RAB4B Ras-related protein Rab-4, Sus scrofa [A0A287B4X7]

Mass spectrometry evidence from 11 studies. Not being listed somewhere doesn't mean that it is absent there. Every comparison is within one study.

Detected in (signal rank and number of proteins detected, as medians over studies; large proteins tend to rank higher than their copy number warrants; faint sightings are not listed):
• duodenum; #110 of 3500 (1 study)
• stomach fundus; #160 of 2400 (1 study)
• ileum; #190 of 3300 (1 study)
• distal colon; #200 of 3200 (1 study)
• stomach pylorus; #220 of 3000 (1 study)
• proximal colon; #420 of 3500 (1 study)
• jejunum; #740 of 3500 (1 study)
• cecum; #1100 of 3500 (1 study)
• pituitary gland; #1800 of 6400 (1 study)
• sperm; #980 of 1800 (1 study)
• lung; #1900 of 6100 (1 study)
• caudate nucleus; #1900 of 5100 (1 study)
• sperm; #1100 of 1700 (1 study)
• cerebral cortex; #1900 of 4600 (1 study)
• lung; #2700 of 4600 (1 study)
• longissimus dorsi muscle; #3000 of 5100 (1 study)
• pancreas; #3600 of 6500 (2 studies, 3100 to 4000)
• pancreatic ductal organoids; #4900 of 8300 (1 study)